## LOC100515166, IF rod domain-containing protein in Sus scrofa

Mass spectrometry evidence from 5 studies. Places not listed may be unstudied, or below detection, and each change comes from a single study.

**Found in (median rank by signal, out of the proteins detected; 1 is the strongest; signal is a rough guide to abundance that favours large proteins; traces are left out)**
pancreas	#700 of 6000 (1 study)
sperm	#920 of 1800 (1 study)
anterior pituitary cells	#3300 of 6400 (1 study)
lung	#3200 of 6100 (1 study)

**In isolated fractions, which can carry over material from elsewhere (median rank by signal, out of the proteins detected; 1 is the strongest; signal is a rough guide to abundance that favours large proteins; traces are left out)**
esophagus, decellularized extracellular matrix	#1 of 93 (1 study)